# sel-11 – E3 ubiquitin-protein ligase hrd-1, Caenorhabditis elegans

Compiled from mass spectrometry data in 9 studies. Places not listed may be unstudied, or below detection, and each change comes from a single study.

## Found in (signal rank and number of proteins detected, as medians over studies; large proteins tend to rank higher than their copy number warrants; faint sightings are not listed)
  young adult; rank 1100 of 5400 (1 study)
  whole body; rank 2400 of 5200 (5 studies, 2000 to 3300)
  L4 larva; rank 2600 of 6000 (1 study)
  whole animal; rank 2800 of 5500 (2 studies)
  whole organism; rank 3600 of 5300 (1 study)

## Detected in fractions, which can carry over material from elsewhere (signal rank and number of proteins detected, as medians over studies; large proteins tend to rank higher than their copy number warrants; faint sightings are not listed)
  L4 larva, mitochondria; rank 700 of 5900 (1 study)